## Chlorocebus sabaeus tRNA (adenine(58)-N(1))-methyltransferase catalytic subunit TRMT61A (TRMT61A)

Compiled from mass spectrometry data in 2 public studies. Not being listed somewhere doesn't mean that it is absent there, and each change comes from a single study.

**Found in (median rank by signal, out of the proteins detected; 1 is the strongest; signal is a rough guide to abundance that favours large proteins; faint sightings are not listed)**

- COS-7 cells	rank 3500 of 7900 (1 study)
- Vero E6 cells (Chlorocebus sabaeus with Severe acute respiratory syndrome coronavirus 2)	rank 3800 of 6100 (1 study)
- Vero E6 cells	rank 4000 of 6100 (1 study)